Metabolites in mouse Fh1-deficient kidney epithelial cell clones treated with non-targeting siRNA

Fumarate hydratase (Fh1 in mouse) converts fumarate to malate, and its inherited loss causes hereditary leiomyomatosis and renal cell cancer. These two immortalized mouse kidney epithelial clones had Fh1 deleted from a floxed parental line. They were reverse-transfected with a non-targeting control siRNA and cultured for 72 hours before polar metabolites were extracted and measured by HILIC LC-MS.

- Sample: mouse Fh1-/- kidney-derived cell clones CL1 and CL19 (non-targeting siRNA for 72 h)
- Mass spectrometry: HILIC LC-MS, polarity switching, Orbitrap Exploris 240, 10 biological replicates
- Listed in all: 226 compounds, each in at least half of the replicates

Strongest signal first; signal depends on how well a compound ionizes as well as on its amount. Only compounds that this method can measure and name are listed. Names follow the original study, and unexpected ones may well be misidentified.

- Phosphocholine
- Glycerophosphocholine
- Glutamine
- Creatine
- Lactic acid
- Proline
- Leucine
- Phenylalanine
- Betaine
- Isoleucine
- Glutathione
- Pyroglutamic acid
- Valine
- Threonine
- Tyrosine
- Methionine
- Arginine
- CAR 2:0
- Inositol
- Hexitol
- Taurine
- Alanine
- Pantothenic acid
- Fumaric acid
- Carnitine
- beta-Alanine
- Histidine
- Choline
- Palmitic acid
- Tryptophan
- GABA
- UDP-N-acetylglucosamine
- Pyridoxine
- 1-Methylnicotinamide
- Indole-3-acrylic acid
- SM with a 16:0 acyl chain
- Stearic acid
- S-Adenosylmethionine
- Glutamic acid
- ATP
- Creatinine
- Serine
- N-Acetylserine
- Argininosuccinic acid
- NAD+
- Succinic acid
- Glycine
- CAR 4:0
- Glycerol 2-phosphate
- Dihydrobiopterin
- Lysine
- UDP-glucose
- Phosphocreatine
- Aspartic acid
- ADP
- S-(2-Succinyl)cysteine
- 3-Methylhistidine
- Pentose phosphate
- 1-Methylhistidine
- Hypotaurine
- Glucose 6-phosphate
- Malic acid
- AMP
- UDP-glucuronic acid
- 4-Hydroxyproline
- 2-Phosphoglyceric acid or 3-Phosphoglyceric acid
- Palmitoylethanolamide
- N-Acetylglutamine
- Erythronic acid or Threonic acid
- Pentitol
- Ribothymidine
- Glycerol 3-phosphate
- Glyceraldehyde 3-phosphate
- Nicotinamide
- N6,N6,N6-Trimethyllysine
- UDP
- Oleic acid
- Glycyl-proline
- Fructose 6-phosphate
- Glycyl-glutamic acid
- gamma-Glutamylglycine
- Dihydroxyacetone phosphate
- Asparagine
- Dimethylarginine
- Prolyl-alanine
- Glucose
- 2-Oxoglutaric acid
- Deoxycytidine
- Pyruvic acid
- Glutathione disulfide
- Citrulline
- 4-Methyl-2-oxopentanoic acid
- N-Acetylneuraminic acid
- N2-Acetylornithine
- Palmitoleic acid
- Inosine
- CMP-N-acetylneuraminic acid
- Myristic acid
- Adenosine
- N-Acetylmethionine
- 5'-Methylthioadenosine
- N-Acetylthreonine
- Cystine
- Sarcosine
- Leucyl-proline
- Methionine sulfoxide
- N-Acetylaspartic acid
- Ornithine
- CAR 3:0
- UMP
- Cinnamic acid
- Sphinganine
- Dethiobiotin
- 12,13-DiHOME
- Hydroxyphenyllactic acid
- N6-Methyllysine
- Cyclic ADP-ribose
- Leucyl-Glycine
- 4-Pyridoxic acid
- gamma-Glutamylleucine
- GDP
- Hydroxybutyrylcarnitine
- Threonyl-glutamine
- 1-Methyladenosine
- Diethanolamine
- Methionine sulfone
- Methylimidazoleacetic acid
- Cysteinylglycine
- CAR 6:0
- CAR 5:0
- Hexosamine phosphate
- Hypoxanthine
- Acetyl-CoA
- 2-Hydroxyglutaric acid
- N-Acetylalanine
- Seryl-alanine
- NADH
- 2-Oxoisovaleric acid
- N-Acetylglutamic acid
- NADP+
- Sedoheptulose 7-phosphate
- gamma-Glutamylvaline
- CDP-choline
- Homoarginine
- Indole-3-propionic acid
- Ophthalmic acid
- Glycylaspartic acid
- 4-Imidazolone-5-propionic acid
- Xanthine
- Alanyl-isoleucine
- Pyridoxal
- Pseudouridine
- IMP
- Cytidine
- N6-Acetyllysine
- Oxalic acid
- Threonyl-leucine
- Arachidonic acid
- Linoleic acid
- CMP
- Phosphoenolpyruvic acid
- gamma-Glutamylhistidine
- Erythritol
- CAR 16:0
- Kynurenine
- Leucyl-serine
- N-alpha-Acetyllysine
- FAD
- Stearoylethanolamide
- CAR 5:1
- gamma-Glutamylcysteine
- Carnosine
- GMP
- Threonyl-serine
- NADPH
- ADP-ribose
- 5-Methylcytidine
- N-Carbamoylaspartic acid
- Alanyl-glutamine
- N-Acetylhistidine
- GDP-fucose
- Hexanoic acid
- Benzaldehyde
- Coenzyme A
- N-Acetylleucine
- gamma-Glutamylglutamic acid
- 4-Hydroxyphenylpyruvic acid
- GDP-hexose
- Urocanic acid
- Glucuronic acid
- Dihydroorotic acid
- Guanosine
- Phenylalanylproline
- Orotic acid
- CAR 14:0
- Leucyl-valine
- N-Acetylglucosamine
- beta-Aspartyl-glycine
- Glycyl-serine
- Phe-Ala
- Nervonic acid
- Allantoin
- Valyl-valine
- Cytosine
- Aconitic acid
- N-Acetylaspartylglutamic acid
- S-Adenosylhomocysteine
- Uracil
- N-Acetylputrescine
- Indole-3-carboxaldehyde
- Uridine
- Homocitrulline
- cAMP
- Uric acid
- Histidyl-isoleucine
- Histidyl-valine
- Indole-3-lactic acid
- 2-Methyl-3-hydroxybutyric acid
- Targinine
- 2-Aminoheptanoic acid
- Anserine
- Phosphoserine
- Riboflavin
- Cystathionine
- 5-Hydroxyindoleacetic acid
- Xanthosine monophosphate

Fumaric acid ranks among the more intense signals. So do argininosuccinic acid, which forms when fumarate drives the argininosuccinate lyase reaction backwards, and S-(2-succinyl)cysteine, the adduct formed when fumarate modifies protein cysteines. The pooled profile combines two independently derived knockout clones.